Title: Sus scrofa ARHGEF17 (Rho guanine nucleotide exchange factor (GEF) 17)

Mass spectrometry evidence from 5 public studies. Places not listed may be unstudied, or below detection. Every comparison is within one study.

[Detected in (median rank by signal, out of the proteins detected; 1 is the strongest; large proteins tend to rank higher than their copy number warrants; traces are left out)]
lung lower lobe — no. 1000 of 3200 (1 study)
lung upper lobe — no. 1000 of 2900 (1 study)
lung — no. 2000 of 4200 (2 studies, 1000 to 3100)
right atrium — no. 3000 of 5200 (1 study)
left atrium — no. 3100 of 5200 (1 study)
left ventricle — no. 3100 of 5000 (1 study)
lung — no. 3000 of 4600 (1 study)
right ventricle — no. 3200 of 5000 (1 study)